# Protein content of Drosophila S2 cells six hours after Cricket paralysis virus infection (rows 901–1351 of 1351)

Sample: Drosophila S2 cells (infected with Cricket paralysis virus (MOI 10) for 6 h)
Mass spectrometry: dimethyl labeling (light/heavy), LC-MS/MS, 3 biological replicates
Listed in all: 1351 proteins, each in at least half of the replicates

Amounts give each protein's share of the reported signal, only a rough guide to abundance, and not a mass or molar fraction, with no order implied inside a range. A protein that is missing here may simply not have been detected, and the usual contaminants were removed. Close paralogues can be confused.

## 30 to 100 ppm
Symbol	Description
Agbe	1,4-alpha-glucan branching enzyme
AGO2	Protein argonaute-2
AhcyL1	Adenosylhomocysteinase-like 1
alphaSnap	Alpha-soluble NSF attachment protein
Ankrd49	Ankyrin repeat domain-containing protein 49
AP-2mu	Adaptor protein complex 2, mu subunit, isoform A
Arc1	Activity-regulated cytoskeleton associated protein 1
arg	Arginase
aru	Arouser, isoform C
Atg3	Autophagy-related protein 3
Bap111	Brahma associated protein 111kD
bsk	Stress-activated protein kinase JNK
caz	RNA-binding protein cabeza
Cdk1	Cyclin-dependent kinase 1
Ced-12	Ced-12
CG10038	FAM172 family protein homolog CG10038
CG13096	Ribosomal L1 domain-containing protein CG13096
CG18238	GH28815p
CG2691	RRP12-like protein
CG31063	Uridine diphosphate glucose pyrophosphatase NUDT14
CG31915	Glycosyltransferase 25 family member
CG4646	UPF0587 protein CG4646
CG5641	Interleukin enhancer-binding factor 2 homolog
CG9588	26S proteasome non-ATPase regulatory subunit 9
Cka	Connector of kinase to AP-1, isoform G
Cpr	NADPH--cytochrome P450 reductase
Cpsf160	Cleavage and polyadenylation specificity factor subunit 1
CSN6	COP9 signalosome complex subunit 6
Cul2	Cullin-2
D2hgdh	D-2-hydroxyglutarate dehydrogenase, mitochondrial
Dcps	m7GpppX diphosphatase
Dcr-2	Endoribonuclease Dcr-2
Dmel\CG10098	LD30995p
Dmel\CG10376	SD03870p
Dmel\CG11444	GM14292p
Dmel\CG15717	CG15717-PA
Dmel\CG1637	Purple acid phosphatase
Dmel\CG2246	GH05377p
Dmel\CG3339	Uncharacterized protein
Dmel\CG5515	FI08802p
Dmel\CG7182	LD21269p
Dmel\CG7878	RNA helicase
Dmel\CG8132	omega-amidase
Dmel\CG8839	LD05247p
dre4	FACT complex subunit spt16
Dref	DNA replication-related element factor, isoform A
ebi	F-box-like/WD repeat-containing protein ebi
eIF2A	Eukaryotic translation initiation factor 2A
eIF2Bbeta	Translation initiation factor eIF2B subunit beta
eIF2Bdelta	Translation initiation factor eIF2B subunit delta
ena	Protein enabled
ens	Ensconsin, isoform C
Eps-15	Epidermal growth factor receptor pathway substrate clone 15, isoform C
FeCh	Ferrochelatase, mitochondrial
flfl	Serine/threonine-protein phosphatase 4 regulatory subunit 3
Ge-1	Enhancer of mRNA-decapping protein 4 homolog
Glys	Glycogen [starch] synthase
GM130	Golgi matrix protein 130 kD
Gmd	GDP-mannose 4,6 dehydratase
Gnf1	Replication factor C subunit 1
grsm	GH27579p
Gs1l	Probable pseudouridine-5'-phosphatase
GstE13	Glutathione S transferase E13, isoform A
Hcf	Host cell factor
hfp	Poly(U)-binding-splicing factor hfp
Hibadh	3-hydroxyisobutyrate dehydrogenase, mitochondrial
Hou	Houki
Ifrd1	Interferon-related developmental regulator 1
IntS11	Integrator complex subunit 11
Irp-1A	Aconitate hydratase
Jasper	JIL-1 anchoring and stabilizing protein, isoform A
kay	Transcription factor kayak, isoforms A/B/F
koi	Klaroid, isoform D
krz	Kurtz arrestin
Kyat	FI04487p
Larp4B	La-related protein Larp4B
lic	mitogen-activated protein kinase kinase
lincRNA.1023	FI02109p
MAPk-Ak2	MAP kinase-activated protein kinase 2
MCTS1	Malignant T-cell-amplified sequence 1 homolog
Mettl1	tRNA (guanine-N(7)-)-methyltransferase
mop	Myopic
mora	Cysteine and histidine-rich domain-containing protein morgana
Mpi	Mannose-6-phosphate isomerase
Mppa	Mitochondrial-processing peptidase subunit alpha
nclb	Periodic tryptophan protein 1 homolog
Nedd8	Ubiquitin-like protein NEDD8
Nle	Protein Notchless
Nmdmc	Bifunctional methylenetetrahydrofolate dehydrogenase/cyclohydrolase, mitochondrial
Nsun2	tRNA (cytosine(34)-C(5))-methyltransferase
Nubp1	Cytosolic Fe-S cluster assembly factor Nubp1 homolog
Nup205	Nuclear pore complex protein Nup205
Nup214	Nuclear pore complex protein Nup214
Paip1	SD01637p
Pak	Serine/threonine-protein kinase Pak
Pax	Paxillin, isoform B
Pbgs	Delta-aminolevulinic acid dehydratase
Pgls	Probable 6-phosphogluconolactonase
Pgm1	Phosphoglucomutase 1
Pld3	GM01519p
Polr1C	DNA-directed RNA polymerases I and III subunit RPAC1
Polr2E	DNA-directed RNA polymerases I, II, and III subunit RPABC1
Polr2H	DNA-directed RNA polymerases I, II, and III subunit RPABC3
Polr2L	DNA-directed RNA polymerases I, II, and III subunit RPABC5
Pp2B-14D	Serine/threonine-protein phosphatase 2B catalytic subunit 2
Ppcs	Phosphopantothenoylcysteine synthetase, isoform A
PPO1	tyrosinase
Prat	Amidophosphoribosyltransferase
primo-1	Low molecular weight phosphotyrosine protein phosphatase 1
Prp39	Pre-mRNA-processing factor 39
Prp8	Pre-mRNA-processing-splicing factor 8
Psi	P-element somatic inhibitor, isoform A
qkr58E-1	GH05812p
Rap1	Ras-related protein Rap1
ras	Inosine-5'-monophosphate dehydrogenase
Rat1	5'-3' exoribonuclease 2 homolog
RfC3	Activator 1 subunit 5
Rfc37	Replication factor C subunit 2
Rnp4F	RNA-binding protein 4F
RpS24	40S ribosomal protein S24
Rrp40	Exosome complex component RRP40
Rrp5	rRNA biogenesis protein RRP5
RtcB	RNA-splicing ligase RtcB homolog
S6k	Ribosomal protein S6 kinase
san	Probable N-acetyltransferase san
SCAR	Wiskott-Aldrich syndrome protein family member
sds22	GH07711p
Sep15	Selenoprotein F
Sf3a1	Splicing factor 3A subunit 1
Sf3b1	Splicing factor 3B subunit 1
Sf3b3	Splicing factor 3B subunit 3
sgg	Protein kinase shaggy
Sms	RE15265p
Spn42Dc	Serpin 42Dc, isoform A
Spn55B	SD11922p
Srp19	Signal recognition particle 19 kDa protein
Stat92E	Signal transducer and transcription activator
Synd	LD46328p
Tailor	Terminal uridylyltransferase Tailor
Tim8	Mitochondrial import inner membrane translocase subunit Tim8
Tnpo	Transportin-1
Trmt112	Multifunctional methyltransferase subunit TRM112-like protein
Tsr1	Pre-rRNA-processing protein TSR1 homolog
U2af38	Splicing factor U2af 38 kDa subunit
Ubc4	Ubiquitin-conjugating enzyme E2-22 kDa
UbcE2M	Nedd8-conjugating enzyme UbcE2M
UQCR-C2	AT02348p
Usp5	Ubiquitin carboxyl-terminal hydrolase
Veneno	Veneno
Vha36-1	V-type proton ATPase subunit D 1
wdb	Serine/threonine protein phosphatase 2A regulatory subunit
wuho	tRNA (guanine-N(7)-)-methyltransferase non-catalytic subunit wuho
x16	Serine/arginine-rich splicing factor x16
yata	N-terminal kinase-like protein
Ykt6	LD34211p
Zn72D	Zinc-finger protein at 72D, isoform B

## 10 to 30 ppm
Gene	Protein
AcCoAS	Acetyl-coenzyme A synthetase
Acph-1	acid phosphatase
Acsf2	Medium-chain acyl-CoA ligase ACSF2, mitochondrial
Akt	RAC serine/threonine-protein kinase
Alsin2	Putative RNA-binding protein Alsin2
anon-21Cb	IP13529p
AP-1mu	Adaptor protein complex 1, mu subunit
aPKC	Atypical protein kinase C
Arc2	Activity-regulated cytoskeleton associated protein 2
Arl2	ADP-ribosylation factor-like protein 2
Arpc3B	Actin-related protein 2/3 complex subunit 3
Art4	Probable histone-arginine methyltransferase CARMER
Art8	type I protein arginine methyltransferase
Atox1	Copper transport protein ATOX1
Bap60	Brahma-associated protein of 60 kDa
BcDNA:RE44624	Uncharacterized protein, isoform B
Bdbt	Protein Bride of doubletime
brm	ATP-dependent helicase brm
BubR1	Bub1-related kinase
CanB2	Calcineurin subunit B type 2
CG11334	Methylthioribose-1-phosphate isomerase
CG11779-RB	Mitochondrial import inner membrane translocase subunit TIM44
CG12096	26S proteasome non-ATPase regulatory subunit 5
CG15014	THUMP domain-containing protein 1 homolog
CG1513-RA	Oxysterol-binding protein
CG1542	Probable rRNA-processing protein EBP2 homolog
CG3107	Presequence protease, mitochondrial
CG32920	RE23139p1
CG4364	Pescadillo homolog
CG4968	Ubiquitin thioesterase otubain-like
CG5382	Zinc finger protein-like 1 homolog
CG5412	Esterase CG5412
CG8858	Proteasome-associated protein ECM29 homolog
CG9132	NECAP-like protein CG9132
chb	CLIP-associating protein
Chrac-14	DNA polymerase epsilon subunit 3
clone 1.14	Titin
ClpP	ATP-dependent Clp protease proteolytic subunit
CoRest	REST corepressor
CSN7	COP9 signalosome complex subunit 7
CstF64	Cleavage stimulation factor 64 kD subunit
csul	Protein arginine N-methyltransferase 5
Cul3	Cullin 3, isoform C
cyri	GH09096p
DCTN1-p150	Dynactin subunit 1
DCTN3-p24	CG9893 protein
DENR	Density-regulated protein homolog
Dera	deoxyribose-phosphate aldolase
Dis3	Exosome complex exonuclease RRP44
dlg1	Disks large 1 tumor suppressor protein
Dlic	Dynein light intermediate chain
Dmel\CG10286	GH12023p
Dmel\CG11771	LD37516p
Dmel\CG11964	LD41978p
Dmel\CG12567	LD01937p
Dmel\CG13887	Endoplasmic reticulum transmembrane protein
Dmel\CG1648	GH20817p
Dmel\CG1677	FI03239p
Dmel\CG1703	ATP-binding cassette sub-family F member 1
Dmel\CG17266	Peptidyl-prolyl cis-trans isomerase
Dmel\CG17493	Uncharacterized protein, isoform B
Dmel\CG18789	Nucleoporin NUP42
Dmel\CG3223	GH08043p
Dmel\CG3436	U5 small nuclear ribonucleoprotein 40 kDa protein
Dmel\CG3719	EG:132E8.3 protein
Dmel\CG5068	Protein phosphatase methylesterase 1
Dmel\CG6195	AT06125p
Dmel\CG8460	Chitinase domain-containing protein 1
Dmel\CG8545	LD11307p
Dmel\CG9360	RH17287p
Dmel\CG9643	Protein-lysine N-methyltransferase CG9643
Dpit47	DNA polymerase interacting tetratricopeptide repeat-containing, protein of 47 kDa
Drat	CG1600-PA
E(bx)	Nucleosome-remodeling factor subunit NURF301
e(r)	Protein enhancer of rudimentary
Enoph	Enolase-phosphatase E1
Esyt2	Extended synaptotagmin-like protein 2, isoform A
faf	Probable ubiquitin carboxyl-terminal hydrolase FAF
Fen1	Flap endonuclease 1
Fip1	Factor interacting with poly(A) polymerase 1
fmt	Fiery mountain, isoform B
fray	non-specific serine/threonine protein kinase
G6pd	Glucose-6-phosphate 1-dehydrogenase
Galk	GH11113p
Gclm	GCS light chain
Gip	Putative hydroxypyruvate isomerase
Gnpda	Glucosamine-6-phosphate deaminase
Gnpnat	Probable glucosamine 6-phosphate N-acetyltransferase
Grasp65	Grasp65
gro	Protein groucho
GstE11	Glutathione S transferase E11, isoform A
GstE7	Glutathione S transferase E7
Hem	Membrane-associated protein Hem
homer	Homer
HP1b	FI06908p
Hrs	Hepatocyte growth factor-regulated tyrosine kinase substrate
Hsp70Bbb/Hsp70Bb/Hsp70Bc/…	Major heat shock 70 kDa protein Bbb
Ide	Insulin-degrading enzyme
Kdm5	Lysine-specific demethylase 5
kis	Kismet, isoform F
kuk	Kugelkern, isoform A
l(2)k09913	Lethal (2) k09913, isoform D
l(2)k14505	Lethal (2) k14505, isoform A
l(3)80Fj	Lethal (3) 80Fj, isoform A
L2HGDH	L-2-hydroxyglutarate dehydrogenase, mitochondrial
Lamp1	Lysosome-associated membrane glycoprotein 5
LanA	Laminin subunit alpha
LanB1	Laminin subunit beta-1
LanB2	Laminin subunit gamma-1
LBR	Lamin-B receptor
Lis-1	Lissencephaly-1 homolog
Lon	Lon protease homolog, mitochondrial
Ltn1	E3 ubiquitin-protein ligase listerin
lva	Protein lava lamp
M1BP	LD30467p
mask	Ankyrin repeat and KH domain-containing protein mask
mbo	Nuclear pore complex protein Nup88
mip120	Protein lin-54 homolog
mRpS29	Small ribosomal subunit protein mS29
mRpS31	Small ribosomal subunit protein mS31
mst	Protein misato
Mtp	Microsomal triacylglycerol transfer protein
Mtr4	RNA helicase
Myo31DF	Unconventional myosin ID
NO66	Bifunctional lysine-specific demethylase and histidyl-hydroxylase NO66
noi	Splicing factor 3A subunit 3
Non1	Nucleolar GTP-binding protein 1
Non3	Ribosome production factor 2 homolog
Not1	Not1, isoform E
Not3	CCR4-NOT transcription complex subunit 3
Nplp2	Neuropeptide-like 2
nst	Phosphoacetylglucosamine mutase
Nt5a	5'-nucleotidase domain-containing protein 1
Nup98-96	Nuclear pore complex protein Nup98-Nup96
Obp99a	General odorant-binding protein 99a
p115	General vesicular transport factor p115
Pak3	Non-specific serine/threonine protein kinase
pch2	LD24646p
peng	Protein penguin
Pgm2a	Phosphoglucomutase 2a
PI31	Proteasome inhibitor PI31 subunit
pins	LD33695p
pit	Probable ATP-dependent RNA helicase pitchoune
poe	Protein purity of essence
Polr1G	Uncharacterized protein, isoform D
Polr2B	DNA-directed RNA polymerase II subunit RPB2
Ppt1	Palmitoyl-protein thioesterase 1
prod	Regulatory protein zeste
Prp6	Pre-mRNA-processing factor 6
Prx4	thioredoxin-dependent peroxiredoxin
PSMG1	Proteasome assembly chaperone 1
qm	Quemao, isoform C
Rab10	LD39986p
Rab5	Ras-related protein Rab5
Rab7	Ras-related protein Rab7
RAF2	LD37257p
RanBPM	Ran-binding proteins 9/10 homolog
Rb97D	Ribonucleoprotein RB97D
Rcc1	Regulator of chromosome condensation
Rcd-1	CCR4-NOT transcription complex subunit 9
RhoGAP92B	Rho GTPase-activating protein 92B
rig	Gem-associated protein 5
rl	Mitogen-activated protein kinase ERK-A
RpL24-like	Probable ribosome biogenesis protein RLP24
RpL7-like	IP16805p
Rrp1	Recombination repair protein 1
Rrp46	FI06805p
Rs1	RNA helicase
rumi	O-glucosyltransferase rumi
Sarm	NAD(+) hydrolase sarm1
Sat	SD13446p
Sbds	Ribosome maturation protein SBDS
Scot	Succinyl-CoA:3-ketoacid-coenzyme A transferase, mitochondrial
SdhB	Succinate dehydrogenase [ubiquinone] iron-sulfur subunit, mitochondrial
Sec22	EG:34F3.8 protein
Sec24AB	Secretory 24AB, isoform A
SERCA	Calcium-transporting ATPase sarcoplasmic/endoplasmic reticulum type
Sf3b2	LD45152p
sgll	pyridoxal 5'-phosphate synthase
SH3PX1	Sorting nexin
Sin3A	Paired amphipathic helix protein Sin3a
SLIRP1	GEO13361p1
Smu1	WD40 repeat-containing protein SMU1
sni	LD36273p
ssx	Protein sex-lethal
Swip-1	EF-hand domain-containing protein D2 homolog
swm	Zinc finger protein swm
sxc	UDP-N-acetylglucosamine--peptide N-acetylglucosaminyltransferase 110 kDa subunit
Synj	phosphoinositide 5-phosphatase
Syx7	LD23667p
Tap42	LD07294p
TBC1D23	TBC1 domain family member 23
Tbc1d8-9	TBC1 domain family member 8/9, isoform B
Tbcd	Tubulin-specific chaperone D
TFAM	LD40493p
tmod	FI18705p1
Torsin	Torsin-like protein
Tpr2	RH52721p
Trm1	tRNA (guanine(26)-N(2))-dimethyltransferase
Trmt61	tRNA (adenine(58)-N(1))-methyltransferase catalytic subunit TRMT61A
TTLL12	LD38689p
twf	Twinfilin
twin	poly(A)-specific ribonuclease
Ulp1	GH15225p
Usp10	ubiquitinyl hydrolase 1
Vap33	VAMP-associated protein 33kDa, isoform A
vlc	RE52822p
wds	Protein will die slowly
woc	Without children, isoform A
wrd	Serine/threonine protein phosphatase 2A regulatory subunit

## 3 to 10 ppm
Symbol	Name
Ank	Ankyrin, isoform B
Art3	type I protein arginine methyltransferase
BcDNA.LD23634	BcDNA.LD23634
BcDNA:LD24586	Ribosome biogenesis regulatory protein
BcDNA:RH61042	FI09328p
BG:DS09217.4	Leucine carboxyl methyltransferase 1
bys	Bystin
Cbp20	Nuclear cap-binding protein subunit 2
cg	Combgap, isoform F
CG11688	Aminopeptidase
CG1218	Histone PARylation factor 1-like
Cg17746	protein-serine/threonine phosphatase
CkIalpha	Casein kinase I isoform alpha
CLIP-190	Restin homolog
dco	Discs overgrown protein kinase
DCP1	Decapping protein 1, isoform A
Ddx1	ATP-dependent RNA helicase Ddx1
Dip-C	Xaa-Pro dipeptidase
Dmel\CG10343	GM16226p
Dmel\CG10973	LD28549p
Dmel\CG13185	Midasin
Dmel\CG15019	GEO12024p1
Dmel\CG1671	LD47550p
Dmel\CG3663	Isochorismatase domain-containing protein 1
Dmel\CG5377	FI07666p
Dmel\CG5958	MIP26555p1
Dmel\CG7246	RE67794p
Dmel\CG9775	RE74585p
eIF2Bepsilon	Translation initiation factor eIF2B subunit epsilon
Elp1	Elongator complex protein 1
Etl1	SWI/SNF-related matrix-associated actin-dependent regulator of chromatin subfamily A containing DEAD/H box 1 homolog
Exo84	Exocyst complex component 8
fbl	pantothenate kinase
Gls	glutaminase
Golgin245	Golgin-245
Gp150	Gp150 protein
Heatr1	HEAT repeat-containing protein 1 homolog
Idgf6	Imaginal disk growth factor 6
lqfR	Liquid facets-Related, isoform D
LSm3	U6 snRNA-associated Sm-like protein LSm3
Mms19	MMS19 nucleotide excision repair protein
Mpcp2	Phosphate carrier protein, mitochondrial
mRpS22	GH07821p
Msp300	Muscle-specific protein 300 kDa, isoform G
MTA1-like	Metastasis-associated protein MTA3
Mybbp1A	Myb-binding protein 1A
Nfs1	Cysteine desulfurase, mitochondrial
Noc1	Nucleolar complex protein 1
Npl4	Nuclear protein localization protein 4 homolog
Ns3	Large subunit GTPase 1 homolog
Nup75	Nuclear pore complex protein Nup75
Nup93-1	Nuclear pore complex protein Nup93-1
Ost1	Dolichyl-diphosphooligosaccharide--protein glycosyltransferase subunit 1
Ptcd3	Small ribosomal subunit protein mS39
Pus7	Pseudouridylate synthase 7 homolog
Pvr	Receptor protein-tyrosine kinase
Ras85D	Ras-like protein 1
Rbf	Retinoblastoma family protein
row	RE01954p
Setd3	Actin-histidine N-methyltransferase
Sf3b6	Splicing factor 3B subunit 6
sip2	Septin interacting protein 2, isoform A
Smyd4-4	Protein-lysine N-methyltransferase SMYD4
spag	RNA polymerase II-associated protein 3
spg	Sponge, isoform D
Spt6	Transcription elongation factor SPT6
Stam	Jak pathway signal transduction adaptor molecule
Tdrd3	Survival of motor neuron-related-splicing factor 30
Unr	RNA-binding protein Unr
ush	Zinc finger protein ush
Usp47	Ubiquitin carboxyl-terminal hydrolase 47
vls	Protein valois
Zasp52	PDZ and LIM domain protein Zasp

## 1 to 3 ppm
Gene name	Protein name
4E-T	Eukaryotic translation initiation factor 4E transporter
Acyp2	Acylphosphatase-2
Dmel\CG32109	RE60105p
Dmel\CG6567	palmitoyl-protein hydrolase
Dmel\CG6937	RRM domain-containing protein
Egm	Complex I assembly factor Egm, mitochondrial
gw	Protein Gawky
lolal	Longitudinals lacking protein-like
Ns2	Nucleolar GTP-binding protein 2
Rrp45	Exosome complex component RRP45
spoon	GM14014p

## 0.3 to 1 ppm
Symbol	Protein name
hyx	Hyrax